Title: Canis lupus NAD(P)H quinone dehydrogenase 1 (NQO1) [F1PBZ4]

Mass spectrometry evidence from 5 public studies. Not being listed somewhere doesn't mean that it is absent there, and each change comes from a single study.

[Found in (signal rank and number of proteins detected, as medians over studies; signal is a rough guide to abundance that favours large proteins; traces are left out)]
endothelial colony-forming cells; #51 of 7200 (1 study)
SI-6 cells (Canis lupus familiaris with Influenza A virus); #120 of 1300 (1 study)
MDCK cells (Canis lupus familiaris with Influenza A virus); #160 of 1300 (1 study)

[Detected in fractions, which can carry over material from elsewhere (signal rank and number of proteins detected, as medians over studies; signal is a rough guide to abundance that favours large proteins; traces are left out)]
dog uterine stromal cells, extracellular vesicles; #520 of 2200 (1 study)

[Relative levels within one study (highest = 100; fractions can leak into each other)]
stomach mucus 100, proximal colon mucus 1, cecum mucus 1, ileum mucus 1, down to distal colon mucus 1

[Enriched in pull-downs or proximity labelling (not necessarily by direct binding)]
streptavidin pull-downs of APEX2 proximity-labelled proteins from MDCK-II cells; Pals1-APEX2-EGFP with H2O2 (0 min) vs no-peroxide control: 5.2-fold (n=3)
streptavidin pull-downs of APEX2 proximity-labelled proteins from MDCK-II cells; Pals1-APEX2-EGFP (0 min) vs NES-APEX2 control: 3.8-fold (n=4)

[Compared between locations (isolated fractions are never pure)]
gastrointestinal mucus from dogs; duodenum vs stomach: 1400-fold lower (n=2)